# Arabidopsis thaliana Meiosis-specific protein ASY2 (ASY2) [F4JTJ9]

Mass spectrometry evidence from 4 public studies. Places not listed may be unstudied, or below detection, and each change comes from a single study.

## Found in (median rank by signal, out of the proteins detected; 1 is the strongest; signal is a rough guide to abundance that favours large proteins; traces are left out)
cultured cells  #3400 of 5100 (2 studies, 2400 to 4500)

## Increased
10 mM KNO3 vs 1 mM KNO3, in anac mutant, in roots of 11-day-old Arabidopsis thaliana seedlings: 2.1x (n=3)
Cvi-0 vs Col-0, imbibed seeds, polysomal fraction, in seeds of Arabidopsis thaliana accession Cvi-0 vs seeds of Arabidopsis thaliana accession Col-0: 7.3x (n=3)